**Uncharacterized protein (PF3D7_1352400) in Plasmodium falciparum**

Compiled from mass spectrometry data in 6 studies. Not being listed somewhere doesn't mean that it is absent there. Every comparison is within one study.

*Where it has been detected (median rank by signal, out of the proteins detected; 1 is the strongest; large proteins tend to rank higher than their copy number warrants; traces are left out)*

gametocytes | #730 of 4300 (1 study)
cultured cells (Plasmodium falciparum with Homo sapiens) | #730 of 2500 (1 study)
cultured cells | #1200 of 3800 (2 studies, 960 to 1500)
asexual blood stage (Plasmodium falciparum with Homo sapiens) | #2100 of 5900 (1 study)

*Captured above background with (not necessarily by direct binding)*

streptavidin pull-downs from Plasmodium falciparum 3D7 blood-stage parasites expressing 2xFKBP-PfVAP and FRB-miniTurbo; rapalog-induced miniTurbo recruitment to PfVAP vs no rapalog: 3.2x (n=3)
streptavidin pull-downs from Plasmodium falciparum PfPhIL1-BirA-GFP blood-stage parasites vs streptavidin pull-downs from Plasmodium falciparum 3D7 blood-stage parasites; PhIL1-BirA-GFP with biotin vs wild-type 3D7 with biotin: 4.1x (n=2)
streptavidin pull-downs from Plasmodium falciparum PfPhIL1-BirA-GFP blood-stage parasites, biotinylated peptide eluate vs streptavidin pull-downs from Plasmodium falciparum 3D7 blood-stage parasites, biotinylated peptide eluate; PhIL1-BirA-GFP with biotin vs wild-type 3D7 with biotin: 6x (n=2)